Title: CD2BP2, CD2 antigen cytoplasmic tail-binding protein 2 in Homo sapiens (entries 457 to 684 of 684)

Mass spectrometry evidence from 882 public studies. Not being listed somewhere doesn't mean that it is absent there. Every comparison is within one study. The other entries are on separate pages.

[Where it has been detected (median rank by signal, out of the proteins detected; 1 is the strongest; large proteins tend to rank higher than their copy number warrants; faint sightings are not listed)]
* kidney	rank 3300 of 6400 (1 study)
* JeKo-1 cells	rank 3100 of 5500 (1 study)
* pancreas	rank 2800 of 4500 (3 studies, 1300 to 2900)
* tumor pericytes	rank 3100 of 5600 (1 study)
* nasal epithelium ALI culture	rank 2700 of 4300 (1 study)
* peripheral blood mononuclear cells	rank 3300 of 6100 (4 studies, 1700 to 3700)
* KG-1 cells	rank 3300 of 6000 (1 study)
* oral squamous cell carcinoma	rank 2800 of 4600 (1 study)
* SET-2 cells	rank 3300 of 5900 (1 study)
* adrenal gland	rank 3500 of 6900 (2 studies, 3200 to 3900)
* LS1034 cells	rank 3800 of 7900 (1 study)
* NCI-H660 cells	rank 4100 of 9500 (1 study)
* pluripotent stem cell-derived neurons	rank 2700 of 4100 (1 study)
* THP-1 cells (Homo sapiens with Semliki Forest virus)	rank 3000 of 4900 (1 study)
* nasal epithelium ALI culture (Homo sapiens with Severe acute respiratory syndrome coronavirus 2)	rank 2800 of 4300 (1 study)
* VCaP cells	rank 3400 of 6300 (2 studies, 2700 to 4100)
* stem cell-derived cardiomyocyte aggregates	rank 2700 of 4000 (1 study)
* induced hepatocytes	rank 3300 of 5900 (1 study)
* OCI-AML5 cells	rank 3400 of 5900 (1 study)
* cortical organoids	rank 3100 of 4900 (3 studies, 3000 to 3800)
* KG-1a cells	rank 3400 of 6000 (1 study)
* ovarian carcinoma	rank 2900 of 4400 (1 study)
* Mono-Mac-6 cells	rank 3400 of 6000 (1 study)
* valve interstitial cells	rank 3900 of 7600 (1 study)
* skin	rank 3200 of 5300 (2 studies, 3200 to 3300)
* urothelial cells (Homo sapiens with BK polyomavirus)	rank 3900 of 7500 (1 study)
* kidney tubular epithelial cells	rank 4300 of 9200 (1 study)
* WaGa cells (Homo sapiens with Merkel cell polyomavirus)	rank 2900 of 4200 (1 study)
* urothelial cells	rank 3900 of 7500 (1 study)
* PNT1A cells	rank 3300 of 5300 (1 study)
* dentate gyrus	rank 3100 of 4900 (1 study)
* HFF-1 cells (Homo sapiens with Human betaherpesvirus 5)	rank 3200 of 5100 (1 study)
* T-ALL cells	rank 3900 of 7500 (1 study)
* umbilical vein endothelial cells	rank 3500 of 5900 (3 studies, 1300 to 3500)
* HPAC cells	rank 3600 of 6100 (1 study)
* pancreatic neuroendocrine neoplasm	rank 3800 of 7000 (1 study)
* pericytes	rank 3700 of 6500 (1 study)
* ME-1 cells	rank 3500 of 5800 (1 study)
* jejunal mucosa	rank 3700 of 6400 (1 study)
* 143B cells	rank 3100 of 4500 (1 study)
* testis	rank 3500 of 5700 (1 study)
* SKM-1 cells	rank 3600 of 6000 (1 study)
* MRC-5 cells	rank 3600 of 5900 (1 study)
* N/TERT-1 keratinocytes	rank 3900 of 6900 (1 study)
* memory T cells	rank 3500 of 5500 (1 study)
* liver	rank 3500 of 5400 (6 studies, 1100 to 4400)
* EOL-1 cells	rank 3600 of 5900 (1 study)
* Capan-2 cells	rank 3300 of 4900 (1 study)
* BT40 cells	rank 3200 of 4600 (1 study)
* ovarian clear cell carcinoma cells	rank 3700 of 6100 (1 study)
* MRC-5 cells (Homo sapiens with Simian adenovirus Y25 with Severe acute respiratory syndrome coronavirus 2)	rank 3700 of 5900 (1 study)
* monocyte-derived macrophages	rank 3700 of 5900 (3 studies, 3200 to 4100)
* breast	rank 3900 of 6600 (2 studies, 3000 to 4800)
* midbrain organoids	rank 3800 of 6300 (1 study)
* blastocyst	rank 3700 of 5800 (1 study)
* iPSC-derived cardiac cells	rank 4000 of 6800 (1 study)
* iPSC-derived microglia	rank 4000 of 6700 (2 studies, 3200 to 4800)
* HPAF-II cells	rank 3400 of 4900 (1 study)
* skin organoid epidermis	rank 4200 of 7100 (1 study)
* prostate cancer organoids	rank 4200 of 7100 (1 study)
* renal proximal tubular epithelial cells	rank 4300 of 7500 (1 study)
* iPSC-derived retinal pigment epithelium	rank 4300 of 7600 (1 study)
* enteroids	rank 4000 of 6300 (1 study)
* cardiac organoids	rank 4100 of 6600 (1 study)
* cervical squamous cell carcinoma cells	rank 4000 of 6300 (1 study)
* BT-20 cells	rank 4600 of 8100 (1 study)
* HEL92.1.7 cells	rank 3900 of 5800 (1 study)
* renal proximal tubular epithelial cells (Homo sapiens with BK polyomavirus)	rank 4400 of 7500 (1 study)
* OECM-1 cells	rank 4200 of 6700 (1 study)
* hepatic stellate cells	rank 4200 of 6400 (1 study)
* colon goblet cells	rank 4300 of 6800 (1 study)
* head and neck squamous cell carcinoma tumor	rank 5100 of 9200 (1 study)
* D283 Med cells	rank 5300 of 9600 (1 study)
* differentiated neural progenitor cells	rank 4100 of 5900 (1 study)
* HFFF2 cells (Homo sapiens with Human betaherpesvirus 5)	rank 4500 of 6800 (1 study)
* kidney tubulointerstitium	rank 4500 of 6800 (1 study)
* thoracic aorta	rank 4500 of 6800 (1 study)
* organotypic epidermis	rank 4500 of 6700 (1 study)
* prefrontal cortex	rank 5200 of 8500 (1 study)

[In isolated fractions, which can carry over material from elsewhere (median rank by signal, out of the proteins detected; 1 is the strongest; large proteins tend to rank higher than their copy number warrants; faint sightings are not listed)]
* HEK293F cells, nucleus	rank 430 of 5100 (1 study)
* T-47D cells, extracellular vesicles	rank 160 of 690 (1 study)
* HEK293 cells, chromatin	rank 490 of 4500 (1 study)
* BEAS-2B cells, nucleus	rank 480 of 3600 (1 study)
* HEK293 cells, nucleoplasm	rank 600 of 4000 (1 study)
* HEK293 cells, polysome fractions 11-20	rank 480 of 2300 (1 study)
* HEK293 cells, polysome fractions 9-10	rank 710 of 2900 (1 study)
* HEK293F cells, sucrose cushion pellet	rank 600 of 2000 (1 study)
* HEK293F cells, cytosol	rank 730 of 2900 (1 study)
* HBEC34-KT cells, culture medium	rank 1100 of 5000 (1 study)
* HCT116 cells, nucleus	rank 790 of 2700 (1 study)
* SU-DHL-5 cells, chromatin	rank 920 of 3400 (1 study)
* MDA-MB-231 cells, cytosol	rank 1200 of 4200 (1 study)
* HEK293F cells, cytoplasm	rank 1500 of 5700 (1 study)
* fibroblasts, cytosol (Homo sapiens with Murine respirovirus)	rank 1600 of 5900 (1 study)
* fibroblasts, cytosol	rank 1700 of 6100 (1 study)
* HEK293T cells, microsomes	rank 1700 of 6400 (1 study)
* IMR-90 cells, insoluble fraction	rank 2100 of 7300 (1 study)

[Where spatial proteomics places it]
* nucleus	NCI-H1568 cells, NCI-H1975 cells, NCI-H2009 cells, Flp-In 293 cells, U2OS cells, HEK293 cells, SGBS preadipocytes, THP-1 cells, CFBE41o- cells

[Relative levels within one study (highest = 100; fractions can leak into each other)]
* MCF7 cells 100, LCC2 cells 81, HCC1937 cells 81, HCC1954 cells 78, down to HCC70 cells 51
* RS4;11 cells 100, THP-1 cells 77, SD-1 cells 76, U-937 cells 75, down to Kasumi-1 cells 28
* SK-MEL-3 cells 100, SK-MEL-1 cells 77, A375 cells 76, RPMI-7951 cells 60, down to SH-4 cells 44
* KYSE-270 cells 100, SU.86.86 cells 76, TT cells 55, COR-L24 cells 39
* MCF7 cells 100, SK-MEL-147 cells 96, NCI-H2030 cells 88, SK-MEL-2 cells 79, down to A431 cells 45
* MIA PaCa-2 cells 100, PANC-1 cells 99, AsPC-1 cells 65, SW1990 cells 62, down to Panc 10.05 cells 17
* Huh-6 cells 100, HLE cells 91, PH5CH-LTm cells 86, PH5CM-LTb1 cells 74, down to PLC/PRF/5 cells 31
* GIN8 cells 100, GIN31 cells 97, GIN28 cells 68, astrocytes 36
* fractions of neural stem cells: nucleus 100, whole 56, cytosol 46
* BT-549 cells 100, MDA-MB-231 cells 50, MCF10A cells 41

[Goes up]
* NS1 G184R vs NS1 G184 virus (dsRNA-binding mutant, F103/M106 background) [human A549 cells]: 1.9x (n=6)
* HIV-1 and SARS-CoV-2 co-infection vs mock [primary human brain astrocytes cultured from healthy cortical tissue]: 1.5x (n=3)
* triple-negative breast tumor vs matched adjacent non-tumor tissue [surgically resected breast tissue from patients with triple-negative breast cancer]: 1.9x (n=9)
* BT-549 triple-negative breast cancer cells vs non-tumorigenic MCF-10A cells [human BT-549 breast cancer cells vs human MCF-10A breast epithelial cells]: 2.3x (n=9)
* day 25 vs day 0 of differentiation [human cerebral organoids derived from stem cells]: 1.4x (n=4)
* day 43 vs day 0 of differentiation [human cerebral organoids derived from stem cells]: 1.4x (n=4)
* NAA30 knockout vs wild type [human HAP1 cells]: quantified only in NAA30 KO (n=4)
* heat shock vs control [crude chromatin fraction of human HEK293 cells]: 3.2x (n=3)
* heat shock followed by recovery vs control [crude chromatin fraction of human HEK293 cells]: 2.9x (n=3)
* HCMV infection (72 h) vs mock, in wild-type cells [human HFF-1 foreskin fibroblasts]: 1.6x (n=4)
* 25 µM mitragynine (24 h) vs DMSO vehicle [human HT-29 colorectal adenocarcinoma cells]: 2.4x (n=5)
* 50 µM mitragynine (24 h) vs DMSO vehicle [human HT-29 colorectal adenocarcinoma cells]: 2.1x (n=5)
* iPSC 201B7 vs parental dermal fibroblasts [human induced pluripotent stem cells 201B7 vs human dermal fibroblasts HDF1388 in culture]: 1.6x (n=3)
* HSV-1 (MOI 1, 5 days) vs mock infection [human iPSC-derived (KOLF2.1J) neurons differentiated for 21 days]: 2.3x (n=3)
* chronic BRAF-inhibitor resistant vs parental, both DMSO-treated [human K029A melanoma cells]: 1.6x (n=3)
* hepatocellular carcinoma tumor vs adjacent non-tumor tissue [liver tissue from patients with hepatocellular carcinoma]: 2.9x (n=124)
* FGF2 (24 h) vs control [human MCF-7 breast cancer cells]: 1.6x (n=3)
* formalin-fixed paraffin-embedded vs fresh frozen preservation [WHO grade I meningioma tumour tissue from patients]: 1.8x (n=8)
* vvDD-IL2 vaccinia virus infection vs mock [human PANC-1 pancreatic carcinoma cells]: 1.3x (n=4)
* 10 µM TBBPS vs DMSO (8 days) [in vitro differentiated human SGBS adipocytes]: 2.1x (n=4)
* Semliki Forest virus infection vs mock [human THP-1 cells]: 2x (n=4)
* 32 °C vs 37 °C in non-silencing control cells [human U-2 OS osteosarcoma cells]: 1.7x (n=4)
* 32 °C vs 37 °C in CPSF6 knockdown cells [human U-2 OS osteosarcoma cells]: 1.7x (n=4)

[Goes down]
* 6 Gy irradiation (48 h) vs untreated, in PBRM1 knockout cells [human 1BR3-hTERT immortalized fibroblasts]: 1.4x (n=2)
* differentiated cells vs stem cells [differentiated epithelial cells of human colon organoids grown in vitro vs stem cells of human colon organoids grown in vitro]: 1.7x (n=3)
* neurons vs neural progenitor cells [cortical neurons differentiated from human induced pluripotent stem cells vs neural progenitor cells differentiated from human induced pluripotent stem cells]: 2.3x (n=6)
* rosiglitazone vs solvent control [adipocytes differentiated in culture from stromal vascular fraction cells of human subcutaneous adipose tissue]: 1.5x (n=7)
* doxycycline-induced EWSR1-FLI1 knockdown vs untreated [human EW-1 Ewing sarcoma cells with doxycycline-inducible EWSR1-FLI1 shRNA]: 1.5x (n=3)
* doxycycline-induced EWSR1-FLI1 knockdown vs untreated [human EW-7 Ewing sarcoma cells with doxycycline-inducible EWSR1-FLI1 shRNA]: 1.9x (n=3)
* ATP5MG-tFT expression vs no fusion protein [human HEK293 Flp-In T-REx cells]: quantified only in no fusion (n=4)
* ATP5MG-tFT vs ILE-Deg-tFT expression [human HEK293 Flp-In T-REx cells]: quantified only in ILE-Deg-tFT (n=4)
* narciclasine (24 h) vs DMSO [human HMC3 microglial cells]: 1.6x (n=3)
* ionizing radiation-induced senescence vs proliferating cells [human hTERT RPE-1 retinal pigment epithelial cells]: 2.7x (n=4)
* Inflachromene (5 days) vs untreated [proliferative early-passage human IMR90 lung fibroblasts]: 1.6x (n=3)
* serum starvation (0.01% FBS, 1 day) vs complete medium [proliferative early-passage human IMR90 lung fibroblasts]: 1.6x (n=3)
* Ngn2-induced neurons (18 days) vs hiPSCs [human hiPSC-derived Ngn2-induced neurons vs human hiPSCs]: 2x (n=2)
* 9 days of differentiation vs undifferentiated iPSCs [human iPSC-derived NGN2-induced glial-free excitatory neurons (igNeurons) differentiated from iPSCs]: 2.8x (n=3)
* day 40 neurons vs undifferentiated iPSCs [human iPSC-derived NGN2-induced glial-free excitatory neurons (igNeurons) differentiated from iPSCs]: 9.4x (n=3)
* day 7 of neuronal induction vs undifferentiated iPSCs [human iPSC-derived cells carrying doxycycline-inducible NGN2, cultured feeder-free]: 2.3x (n=3)
* day 14 of neuronal induction vs undifferentiated iPSCs [human iPSC-derived cells carrying doxycycline-inducible NGN2, cultured feeder-free]: 2.2x (n=3)
* pro-fibrotic conditions (no bFGF, higher seeding density) vs control (bFGF) [decellularized extracellular matrix deposited by iPSC-derived cardiac fibroblasts]: quantified only in Control (n=3)
* day 60 vs day 5 of maturation, wild type [human iPSC-derived cardiomyocytes]: 5.2x (n=3)
* day 11 of differentiation vs day 0 iPSCs [human Ff-I01 iPSCs differentiated into hepatocyte-like cells in 2D culture]: 1.4x (n=3)
* day 13 of differentiation vs day 0 iPSCs [human Ff-I01 iPSCs differentiated into hepatocyte-like cells in 2D culture]: 1.9x (n=3)
* day 17 of differentiation vs day 0 iPSCs [human Ff-I01 iPSCs differentiated into hepatocyte-like cells in 2D culture]: 1.8x (n=2)
* day 21 of differentiation vs day 0 iPSCs [human Ff-I01 iPSCs differentiated into hepatocyte-like cells in 2D culture]: 1.8x (n=3)
* heat shock (0 h recovery) vs mock shock [NP-40-soluble proteins of human K562 cells]: 1.5x (n=3)
* heat shock (1 h recovery) vs mock shock [NP-40-soluble proteins of human K562 cells]: 1.6x (n=3)
* heat shock (2 h recovery) vs mock shock [NP-40-soluble proteins of human K562 cells]: 1.4x (n=3)
* day 15 of differentiation vs day 0, wild type [human LUHMES cells differentiated towards neurons in culture]: 1.9x (n=3)
* palbociclib (7 days) vs DMSO, in serum-containing medium [human MDA-MB-231 breast cancer cells]: 1.6x (n=2)
* palbociclib (7 days) vs DMSO, serum-free medium for the last 24 h [human MDA-MB-231 breast cancer cells]: 1.6x (n=3)
* day 59 duct-like organoids vs day 13 pancreatic progenitors [pancreatic cells differentiated in vitro from human embryonic stem cell line HUES8]: 1.5x (n=3)
* day 18 vs day 0 of neuronal induction, 2D culture [human ReNcell neural stem cells differentiated into neurons]: 1.4x (n=2)
* palbociclib 6 days vs 2 days [human RPE1 cells arrested in G1 with palbociclib]: 1.5x (n=3)
* palbociclib alone (enlarged) vs palbociclib plus Torin1 for 6 days [human RPE1 cells arrested in G1 with palbociclib]: 1.5x (n=3)
* enlarged cells vs contact-inhibited cells, both in palbociclib for 6 days [human RPE1 cells arrested in G1 with palbociclib]: 1.4x (n=3)
* KSFM vs MEM culture medium in RWPE-1 cells [human RWPE-1 benign prostate epithelial cells]: 1.6x (n=3)
* 2 days after wounding vs 1 day after wounding [full-thickness skin biopsies from leg wounds of healthy older adults]: 1.6x (n=14)
* 7 days after wounding vs 1 day after wounding [full-thickness skin biopsies from leg wounds of healthy older adults]: 1.4x (n=14)
* aging vs control [human WI-38 fibroblast cells]: 1.8x

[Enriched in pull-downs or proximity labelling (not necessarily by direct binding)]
* ARNTL pull-down vs IgG, enzalutamide-resistant 42D cells [RIME pull-downs from human 42D enzalutamide-resistant prostate cancer cells]: 3x (n=4)
* DHX15 pull-down vs control IgG [immunoprecipitates from cultured human cells carrying a control Renilla sgRNA]: 5.1x (n=3)
* PIH1D1 BioID vs EGFP BioID, with FBS [streptavidin pull-downs of BioID-labelled proteins from human Flp-In T-REx 293 cells]: quantified only in PIH1D1 FBS (n=3)
* METTL3-BirA* (C-terminal) pull-down vs BirA* alone [streptavidin BioID pull-downs from human HEK293 T-REx Flp-In cells]: 2.7x (n=4)
* BirA*-METTL3 (N-terminal) pull-down vs BirA* alone [streptavidin BioID pull-downs from human HEK293 T-REx Flp-In cells]: 2x (n=4)
* RPN11-tag pull-down vs untagged wild-type control, both crosslinked [streptavidin pull-downs from human HCT116 cells]: 2.2x (n=2)
* wild-type HA-N-MYC pull-down vs control pull-down [anti-HA pull-downs from human HEK293 cells]: 2.1x (n=2)
* P44L HA-N-MYC pull-down vs control pull-down [anti-HA pull-downs from human HEK293 cells]: 2.3x (n=2)
* EYA4-APEX vs cytosolic APEX [APEX proximity-labelling streptavidin pull-downs from human HEK293 cells expressing mu-opioid receptor]: 5.4x (n=3)
* full-length RNPS1-TurboID vs NLS-TurboID control [streptavidin pull-downs of biotinylated proteins from human HEK293 Flp-In T-REx cells expressing FLAG-TurboID constructs]: quantified only in RNPS1 full-length (n=4)
* RNPS1 C-terminal deletion-TurboID vs NLS-TurboID control [streptavidin pull-downs of biotinylated proteins from human HEK293 Flp-In T-REx cells expressing FLAG-TurboID constructs]: quantified only in RNPS1 DelC (n=4)
* BioID2-RPA1 pull-down vs parental cells without bait, untreated [streptavidin pull-downs of biotinylated proteins from human HEK293 Flp-In T-REx cells]: quantified only in RPA1 untreated (n=3)
* BioID2-RPA3 pull-down vs parental cells without bait, untreated [streptavidin pull-downs of biotinylated proteins from human HEK293 Flp-In T-REx cells]: quantified only in RPA3 untreated (n=3)
* BirA*Flag-tLT330 pull-down vs BirA*Flag alone [streptavidin pull-downs from human HEK293 cells]: 4.1x (n=3)
* tLT330-BirA*Flag pull-down vs BirA*Flag alone [streptavidin pull-downs from human HEK293 cells]: 4.3x (n=3)
* APEX2-lamin A fusion vs free APEX2 [streptavidin pull-downs of biotinylated proteins from live human HEK293T cells expressing APEX2 constructs]: 3.5x (n=4)
* GFP-SNRPD2 pull-down vs GFP alone [anti-GFP pull-downs from human Hs578T breast cancer cells expressing GFP-tagged bait vs anti-GFP pull-downs from human Hs578T breast cancer cells expressing GFP]: quantified only in SNRPD2 (n=4)
* ARNTL pull-down vs IgG, cells in FBS [RIME pull-downs from human LNCaP prostate cancer cells]: 2.1x (n=4)
* ARNTL pull-down vs IgG, cells treated with enzalutamide for 48 h [RIME pull-downs from human LNCaP prostate cancer cells]: 2.1x (n=4)
* ERα-Flag BAR without doxycycline vs with doxycycline (ERα-Flag silenced) [anti-Flag BAR pull-downs from human MCF7-Tet-Off cells with inducible ERα-Flag]: 7.6x (n=3)
* circPDE4B probe pull-down vs scrambled probe pull-down [UV-crosslinked human neural progenitor cells (iPSC-derived) in probe pull-downs]: 4x (n=5)
* anti-PCGF6 pull-down vs rabbit IgG, DMSO-treated cells [RIME pull-downs from human OCI-Ly7 lymphoma cells]: 2x (n=4)
* myc-BirA*-TLE1 proximity labelling vs myc-BirA* alone [streptavidin pull-downs from human U2OS cells expressing myc-BirA* constructs]: quantified only in TLE1 bait (n=2)
* myc-BirA*-TLE3 proximity labelling vs myc-BirA* alone [streptavidin pull-downs from human U2OS cells expressing myc-BirA* constructs]: quantified only in TLE3 bait (n=2)

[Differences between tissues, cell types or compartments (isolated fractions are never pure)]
* immune-enriched vs tumor-enriched cellular neighborhood [archival FFPE triple-negative breast cancer tissue, laser-microdissected cellular neighborhoods]: 2.2x lower (n=4)
* nucleus vs cytosol, resting cells [Homo sapiens CD4+ T cells]: 2.3x higher (n=3)
* isolated cerebral vessels vs bulk cortical tissue [cortical brain tissue of healthy adult humans]: 4.6x higher (n=4)
* nucleus vs cytoplasm in mock-infected cells [Homo sapiens cultured cells]: 8.4x higher (n=4)
* foreskin fibroblasts vs H9 embryonic stem cells [Homo sapiens]: 1.3x lower (n=3)
* nuclear vs cytoplasmic fraction, mock-infected [Homo sapiens foreskin fibroblasts]: 1.8x higher (n=3)
* nuclear fraction vs cytoplasmic fraction [Homo sapiens HEK293F cells]: 5.3x higher (n=4)
* hiPS cells vs HEK293 cells, both carrying inducible KRAB-dCas9 [Homo sapiens]: 2.7x lower (n=3)
* neurites vs somata, wild-type ZNF804A [Homo sapiens iPSC-derived cortical neurons]: 2x lower (n=5)
* 30,000 g pellet vs 10,000 g pellet [extracellular vesicles from conditioned medium of human Jurkat cells]: 2x lower (n=3)
* CD44-negative GLAST-negative oligodendrocyte-like cells vs CD44-positive GLAST-positive astrocyte-like cells [sorted cells of the IDH1-mutant astrocytoma-derived line LGG275 after growth factor withdrawal]: 1.6x higher (n=3)
* nucleus vs whole cell input [human neural stem cells]: 1.7x higher (n=4)
* nucleus vs cytosol [human neural stem cells]: 2.1x higher (n=4)
* PC3 vs 22RV1 cells, both vehicle controls in full medium [Homo sapiens]: 2.9x lower (n=2)
* SCC-25 cells vs HSC-6 cells [Homo sapiens]: 2x lower (n=3)

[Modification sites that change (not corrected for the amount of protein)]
* K333 acetylation (O95400): MS-275 (3 µM, 24 h) vs untreated [human HAP1 cells]: 1.4x lower (n=3)
* S118 phosphorylation (O95400): okadaic acid vs untreated [human retinal pigment epithelial cells]: 5.7x higher (n=3)
* S194 phosphorylation (O95400): cisplatin for 24 h vs untreated, V5-CT45 cells [human OVCAR5 ovarian cancer cells]: 2.4x higher (n=4)
* S195 phosphorylation (O95400): hypoxia and glucose deprivation vs normoxia and glucose-replete [human 5637 bladder cancer cells]: 1.5x higher (n=3)
* S195 phosphorylation (O95400): calcium ionophore-derived EVs (30 min) vs PBS [human HMEC-1 microvascular endothelial cells]: 2.1x lower (n=3)
* S195 phosphorylation (O95400): z-VAD-FMK added to carfilzomib vs carfilzomib alone [human MM.1S multiple myeloma cells]: 1.7x lower (n=3)
* S195 phosphorylation (O95400): vvDD-IL2 vaccinia virus infection vs mock [human PANC-1 pancreatic carcinoma cells]: 1.4x higher (n=4)
* S195 phosphorylation (O95400): okadaic acid vs untreated [human retinal pigment epithelial cells]: 1.3x lower (n=3)
* S195 phosphorylation (O95400): DYRK1B-SFB overexpression (doxycycline, 36 h) vs DYRK1B control line [human RPE1 epithelial cells]: 1.5x lower (n=2)
* S195 phosphorylation (O95400): DYRK1A(WT)-SFB overexpression vs parental [human RPE-1 retinal pigment epithelial cells]: 1.9x lower (n=4)
* S195 phosphorylation (O95400): kinase-dead DYRK1A(K188R)-SFB vs wild-type DYRK1A-SFB overexpression [human RPE-1 retinal pigment epithelial cells]: 2.1x higher (n=4)
* S195 phosphorylation (O95400): differentiated adipocytes (solvent) vs preadipocytes [differentiated human SGBS adipocytes at day 12 vs human SGBS preadipocytes]: quantified only in preadipocytes (n=4)
* S46 phosphorylation (O95400): USP7 inhibitor (2 h) vs untreated [human retinal pigment epithelial cells]: 1.5x lower (n=3)
* S46 phosphorylation (O95400): DYRK1B-SFB overexpression (doxycycline, 36 h) vs DYRK1B control line [human RPE1 epithelial cells]: 1.4x lower (n=2)
* S49 phosphorylation (O95400): okadaic acid vs untreated [human retinal pigment epithelial cells]: 1.6x lower (n=3)
* S49 phosphorylation (O95400): DYRK1B-SFB overexpression (doxycycline, 36 h) vs DYRK1B control line [human RPE1 epithelial cells]: 2x lower (n=2)
* S49 phosphorylation (O95400): 2 µM rosiglitazone vs solvent control [differentiated human SGBS adipocytes at day 12]: 1.5x higher (n=4)
* S49 phosphorylation (O95400): differentiated adipocytes (solvent) vs preadipocytes [differentiated human SGBS adipocytes at day 12 vs human SGBS preadipocytes]: 10x lower (n=4)
* S49 phosphorylation (O95400): 4 days vs 0 min of differentiation [human pluripotent stem cells differentiating into cerebral organoids]: 1.6x higher (n=4)
* T243 phosphorylation (O95400): MRTX1257 (24 h) vs DMSO [human MIA PaCa-2 pancreatic cancer cells]: 1.4x higher (n=4)